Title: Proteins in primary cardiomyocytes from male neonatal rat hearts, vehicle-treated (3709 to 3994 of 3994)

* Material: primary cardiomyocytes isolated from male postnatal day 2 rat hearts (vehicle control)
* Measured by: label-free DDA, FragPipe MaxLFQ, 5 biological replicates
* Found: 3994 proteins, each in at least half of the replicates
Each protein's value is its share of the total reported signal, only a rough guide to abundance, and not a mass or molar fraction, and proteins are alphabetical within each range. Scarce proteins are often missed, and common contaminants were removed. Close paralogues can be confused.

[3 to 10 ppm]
Aladin (Aaas); Alpha- and gamma-adaptin-binding protein p34 (Aagab); ATP-binding cassette sub-family F member 3 (Abcf3); (Lyso)-N-acylphosphatidylethanolamine lipase (Abhd4); Angiotensin-converting enzyme (Ace); Axin interactor, dorsalization-associated protein (Aida); A-kinase anchor protein 6 (Akap6); non-specific serine/threonine protein kinase (Akt2); Alpha-methylacyl-CoA racemase (Amacr); AMP deaminase (Ampd3); Progressive ankylosis homolog (Mouse) (Ank); AP complex subunit sigma (Ap1s2); Adipocyte plasma membrane-associated protein (Apmap); Androgen-induced proliferation inhibitor (Predicted), isoform CRA_a (Aprin_predicted); ADP-ribosylation factor-like protein 2-binding protein (Arl2bp); ADP-ribosylation factor-like protein 6-interacting protein 4 (Arl6ip4); Biogenesis of lysosome-related organelles complex 1 subunit 6 (Bloc1s6); Similar to CG31653-PA, isoform CRA_a (Bltp3b); RCG52176, isoform CRA_b (Bnip3l); Biphenyl hydrolase-like (Serine hydrolase, breast epithelial mucin-associated antigen), isoform CRA_c (Bphl).
BRO1 domain-containing protein BROX (Brox); Bystin-like (Bysl); Proliferation-inducing protein 13 (C13h1orf21); Uncharacterized protein RGD1302996 (C20h6orf136); RCG59819, isoform CRA_b (C7h8orf33); Calcium-binding and coiled-coil domain-containing protein 1 (Calcoco1); calcium/calmodulin-dependent protein kinase (Camk2b); Ca+2/calmodulin-dependent protein kinase II gamma (Camk2g); Calpain-1 catalytic subunit (Capn1); Histone-arginine methyltransferase CARM1 (Carm1); Uncharacterized protein LOC500909 (Ccdc134); Cell cycle progression 1 (Predicted), isoform CRA_c (Ccpg1); Cdc42 effector protein 2 (Cdc42ep2); Parafibromin (Cdc73); Cilia- and flagella-associated protein 418 (Cfap418); Cytosolic iron-sulfur assembly component 3 (Ciao3); RCG30104 (Clec2g); Da2-17 (Cmtm6); Nuclear envelope phosphatase-regulatory subunit 1 (Cnep1r1); RCG27647, isoform CRA_b (Coa8).
Conserved oligomeric Golgi complex subunit 4 (Cog4); Coenzyme Q-binding protein COQ10 homolog B, mitochondrial (Coq10b); Carboxypeptidase Q (Cpq); Cleavage and polyadenylation specificity factor subunit 2 (Cpsf2); Casein kinase II subunit alpha (Csnk2a2); Transcriptional repressor CTCF (Ctcf); CWF19-like protein 1 (Cwf19l1); Essential for reactive oxygen species protein (Cybc1); Cytochrome P450, family 20, subfamily A, polypeptide 1 (Cyp20a1); D-2-hydroxyglutarate dehydrogenase, mitochondrial (D2hgdh); ATP-dependent RNA helicase DHX30 (Dhx30); Similar to Ab2-095 (Dipk2a); DnaJ homolog subfamily C member 10 (Dnajc10); Deoxyribonuclease-2-alpha (Dnase2); Zinc phosphodiesterase ELAC protein 2 (Elac2); Elongin-A (Eloa); Similar to 2610027C15Rik protein (Predicted), isoform CRA_a (Eva1b); Exocyst complex component 3 (Exoc3); Exosome complex component RRP41 (Exosc4_predicted); Exosome component 7 (Exosc7).
Protein FAM234B (Fam234b); Fatty acyl-CoA reductase (Far1); F-box only protein 4 (Fbxo4); IgG receptor FcRn large subunit p51 (Fcgrt); NADPH:adrenodoxin oxidoreductase, mitochondrial (Fdxr); Leucine-rich repeat transmembrane protein FLRT2 (Flrt2); Alpha-L-fucosidase (Fuca2); Fucose mutarotase (Fuom); Cyclin G associated kinase, isoform CRA_b (Gak); Guanylate binding protein 2 (Gbp2); RCG28487 (Gbp7); GRIP and coiled-coil domain-containing protein 2 (Gcc2); Similar to RIKEN cDNA 1110007L15 (Predicted) (Get4); glutamine--fructose-6-phosphate transaminase (isomerizing) (Gfpt2); G protein-coupled receptor kinase-interactor 2, isoform CRA_b (Git2); Cytokine-like nuclear factor N-PAC (Glyr1); Mannose-1-phosphate guanylyltransferase regulatory subunit alpha (Gmppa); Factor A (Gsk3a); Beta-glucuronidase (Gusb); Similar to 2700029M09Rik protein (Predicted), isoform CRA_b (Hpf1).
11-beta-hydroxysteroid dehydrogenase 1 (Hsd11b1); Interferon gamma receptor 1 (Ifngr1); Iron-responsive element-binding protein 2 (Ireb2); Immunity-related GTPase family, Q (Predicted) (Irgq_predicted); Josephin-2 (Josd2); RCG31424 (Kiaa0319l); Kinesin-like protein (Kif3b); Laminin subunit alpha-2 (Lama2); DNA ligase (Lig1); DNA ligase (Lig3); Similar to CXORF15 (LOC302680); N-acetylneuraminate lyase (LOC304860); Lipopolysaccharide-responsive and beige-like anchor protein (Lrba); LysM and putative peptidoglycan-binding domain-containing protein 1 (Lysmd1); Alpha-mannosidase (Man2a2); Serine/threonine-protein kinase MARK2 (Mark2); Mediator of RNA polymerase II transcription subunit 8 (Med8_predicted); RNA methyltransferase (Mepce); eEF1A lysine and N-terminal methyltransferase (Mettl13); RCG40020, isoform CRA_b (Mettl9).
Mitofusin 1, isoform CRA_a (Mfn1); Alpha-1,6-mannosyl-glycoprotein 2-beta-N-acetylglucosaminyltransferase (Mgat2); Similar to PRUNEM1 (MGC93997); Large ribosomal subunit protein bL20m (Mrpl20); Small ribosomal subunit protein uS10m (Mrps10); DNA mismatch repair protein (Msh2); Serine/threonine-protein kinase mTOR (Mtor); Mitochondrial ubiquitin ligase activator of NFKB 1 (Mul1); Myosin light chain 1/3, skeletal muscle isoform (Myl1); Myosin light chain kinase, smooth muscle (Mylk); Alpha-N-acetylglucosaminidase (Naglu); RNA cytidine acetyltransferase (Nat10); Neurocalcin-delta (Ncald); Nuclear receptor corepressor 1 (Ncor1); Nuclear receptor corepressor 2 (Ncor2); RCG57359, isoform CRA_b (Nhsl1); Homeobox protein Nkx-2.5 (Nkx2-5); Notchless homolog 1 (Drosophila) (Predicted) (Nle1_predicted); Similar to 2610033H07Rik protein (Predicted), isoform CRA_b (Nop14); Nuclear receptor-binding protein 2 (Nrbp2).
Neuropilin-2 (Nrp2); AAA+ ATPase domain-containing protein (Ntpcr); Nucleotide binding protein-like (Predicted), isoform CRA_b (Nubpl); Nucleotide binding protein-like (Predicted), isoform CRA_a (Nubpl_predicted); Nuclear pore complex protein (Nup107); Nucleoporin Nup37 (Nup37); Nucleoredoxin (Nxn); Oxidoreductase NAD-binding domain-containing protein 1 (Oxnad1); RCG63648 (Pabir1); Protein-L-isoaspartate O-methyltransferase domain-containing protein 1 (Pcmtd1); Programmed cell death protein 2 (Pdcd2); 3-phosphoinositide-dependent protein kinase 1 (Pdpk1); CDP-diacylglycerol--glycerol-3-phosphate 3-phosphatidyltransferase (Pgs1); RCG46130 (Phlda3); Phytanoyl-CoA dioxygenase domain-containing protein 1 (Phyhd1); GPI-anchor transamidase (Pigk); Phosphatidylinositol glycan, class T (Predicted), isoform CRA_b (Pigt); Phosphatidylinositol 3-kinase regulatory subunit alpha (Pik3r1); Polycystin-2 (Pkd2); Serine/threonine-protein kinase N1 (Pkn1).
Phospholipase A2 (Pla2g4a); 1-phosphatidylinositol 4,5-bisphosphate phosphodiesterase (Plcb4); Pleiotropic regulator 1 (Plrg1); Phosphomevalonate kinase (Pmvk); DNA-directed RNA polymerases I, II, and III subunit RPABC3 (Polr2h); POU domain protein (Pou2f1); Nuclear inhibitor of protein phosphatase 1 (Ppp1r8); Protein phosphatase 2 (Formerly 2A), regulatory subunit B'', alpha (Ppp2r3a); Serine/threonine-protein phosphatase (Ppp4c); Pre-mRNA-processing factor 40 homolog B (Prpf40b); Serine/threonine-protein kinase PRP4 homolog (Prpf4b); Peroxiredoxin-like 2A (Prxl2a); Prostamide/prostaglandin F synthase (Prxl2b); Presenilin (Psen1); Proteasome subunit beta (Psmb10); 26S proteasome non-ATPase regulatory subunit 10 (Psmd10); Proteasome assembly chaperone 1 (Psmg1); RCG42703, isoform CRA_a (Psmg3); Psmg4 protein (Psmg4); protein-tyrosine-phosphatase (Ptprm).
Alpha-1,4 glucan phosphorylase (Pygl); Ras-related protein Rab-23 (Rab23); Rab-3A-interacting protein (Rab3ip); Rab-like protein 3 (Rabl3); Ras-related protein Rap-2 (Rap2c); RCG23015, isoform CRA_a (rCG_23015); RCG23964 (rCG_23964); RCG26937 (rCG_26937); RCG26982 (rCG_26982); RCG30107 (rCG_30107); RCG30171 (rCG_30171); RCG30240 (rCG_30240); RCG33799 (rCG_33799); RCG34180 (rCG_34180); Protein polybromo-1 (rCG_42310); RCG53734 (rCG_53734); RCG53926 (rCG_53926); RCG57706 (rCG_57706); Protein FRG1 (rCG_59042); RCG60556, isoform CRA_a (rCG_60556).
RCG62303, isoform CRA_b (rCG_62303); RCG62471, isoform CRA_a (rCG_62471); FAD synthase (rCG_62600); NADP-retinol dehydrogenase (Rdh13); Similar to KIAA0372 gene product (Predicted), isoform CRA_a (RGD1306062_predicted); Similar to Wasp-binding protein (Predicted) (RGD1561080_predicted); Similar to heart alpha-kinase (Predicted) (RGD1564431_predicted); Receptor tyrosine kinase-like orphan receptor 2 (Predicted) (Ror2); Ribosome production factor 2 homolog (Rpf2); Ribonuclease P protein subunit p25-like protein (Rpp25l); Radical S-adenosyl methionine domain-containing protein (Rsad1); Spermidine/spermine N1-acetyl transferase 2 (Predicted), isoform CRA_a (Sat2); CTD-binding SR-like rA1 (Scaf1); SCY1-like 2 (S. cerevisiae) (Predicted), isoform CRA_b (Scyl2); Similar to ezrin-binding partner PACE-1 (Predicted), isoform CRA_a (Scyl3); SEC24 related gene family, member B (S. cerevisiae) (Predicted) (Sec24b); RCG31390 (Sfn); Splicing factor, suppressor of white-apricot homolog (Sfswap); SH3 and PX domain-containing protein 2A (Sh3pxd2a); SHC-transforming protein 1 (Shc1).
Leucine-rich repeat protein SHOC-2 (Shoc2); protein acetyllysine N-acetyltransferase (Sirt1_predicted); Solute carrier family 12 member 9 (Slc12a9); Arachidonate--CoA ligase (Slc27a1); Arachidonate--CoA ligase (Slc27a4); Solute carrier family 39 (Zinc transporter), member 10 (Predicted), isoform CRA_a (Slc39a10); Choline transporter-like protein (Slc44a1); Solute carrier family 4 (Anion exchanger), member 1, adaptor protein (Predicted), isoform CRA_d (Slc4a1ap_predicted); Transporter (Slc6a6); Sphingomyelin phosphodiesterase 2 (Smpd2); Gamma-synuclein (Sncg); U5 small nuclear ribonucleoprotein 40 kDa protein (Snrnp40); Squalene monooxygenase (Sqle); Lactosylceramide alpha-2,3-sialyltransferase (St3gal5); Cohesin subunit SA (Stag1); STAM-binding protein (Stambp); Signal transducer and activator of transcription (Stat5b); Transforming, acidic coiled-coil containing protein 3, isoform CRA_a (Tacc3); Tax1 (Human T-cell leukemia virus type I) binding protein 1 (Tax1bp1); F-box-like/WD repeat-containing protein TBL1XR1 (Tbl1xr1).
Transducin beta-like protein 2 (Tbl2); Testis enhanced gene transcript, isoform CRA_b (Tegt); Complex I assembly factor TIMMDC1, mitochondrial (Timmdc1); Transmembrane 9 superfamily member (Tm9sf1); Hypothetical LOC312654 (Predicted), isoform CRA_b (Tmcc1); Transportin-3 (Tnpo3); Tumor protein p53-inducible protein 11 (Tp53i11); TPX2, microtubule-associated protein homolog (Xenopus laevis) (Predicted), isoform CRA_a (Tpx2); Trafficking protein particle complex subunit 6B (Trappc6b); Tripartite motif-containing protein 26 (Trim26); Triple functional domain (PTPRF interacting) (Trio); Pachytene checkpoint protein 2 homolog (Trip13); LOC686323 protein (Trip6); Tetratricopeptide repeat protein 19, mitochondrial (Ttc19); Thioredoxin-interacting protein (Txnip); Ubiquitin-like domain-containing CTD phosphatase 1 (Ublcp1); RCG57743 (Ubtd1); Ufm1-specific protease 2 (Ufsp2); Protein unc-119 homolog A (Unc119); UPF3 regulator of nonsense transcripts homolog B (Yeast) (Predicted) (Upf3b).
Ubiquitin carboxyl-terminal hydrolase 39 (Usp39); Deubiquitinating protein VCPIP1 (Vcpip1); Vacuolar protein sorting-associated protein 45 (Vps45); tryptophan--tRNA ligase (Wars2); WD repeat-containing protein 37 (Wdr37); WD repeat-containing protein 55 (Wdr55); DNA repair protein XRCC1 (Xrcc1); X-ray repair cross-complementing protein 6 (Xrcc6); YTH domain-containing family protein (Ythdf1); Zinc finger CCCH-type containing 7B (Predicted), isoform CRA_b (Zc3h7b); Zinc finger protein 37 (Zfp37); Similar to Zinc finger, FYVE domain containing 16 (Predicted) (Zfyve16); Zinc fingers and homeoboxes protein 2 (Zhx2); Zinc finger matrin-type protein 2 (Zmat2).

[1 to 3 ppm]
Caskin-2 (Caskin2); PKD2 interactor, golgi and endoplasmic reticulum associated 1, isoform CRA_a (Cby1); CCAAT/enhancer-binding protein zeta (Cebpz); Ceruloplasmin (Cp); CXXC-type zinc finger protein 1 (Cxxc1); DCN1-like protein (Dcun1d3); Engulfment and cell motility 2, ced-12 homolog (C. elegans), isoform CRA_c (Elmo2); Ena/VASP-like protein (Evl); F-box only protein 3 (Fbxo3); Guanidinoacetate N-methyltransferase (Gamt); E3 ubiquitin-protein ligase HERC2 (Herc2); Leiomodin-1 (Lmod1); NAC-A/B domain-containing protein (LOC289786); Nucleoporin NUP188 (Nup188); Nucleoporin NUP42 (Nup42); RCG42593, isoform CRA_a (Polr1d); Polymerase (RNA) III (DNA directed) polypeptide D (Polr3d); Ribonucleoprotein PTB-binding 1 (Raver1); ATP-binding cassette sub-family C member 9 (rCG_30275); GTP-binding protein 4 (rCG_30555); WD repeat and FYVE domain-containing protein 3 (rCG_37816); RCG42760, isoform CRA_b (rCG_42760); E3 ubiquitin-protein ligase (rCG_43707); Protein kish (rCG_44733); RCG51101 (rCG_51101); Transcriptional adapter 3 (rCG_56070); RCG43676, isoform CRA_a (Rpl7l1); Telomeric repeat-binding factor (Terf2); Trimethyllysine dioxygenase, mitochondrial (Tmlhe).
Ubiquitin-conjugating enzyme E2 S (Ube2s); Zinc finger E-box-binding homeobox 2 (Zfhx1b).

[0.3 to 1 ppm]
Similar to myeloid/lymphoid or mixed lineage-leukemia translocation to 1 homolog (Mllt1).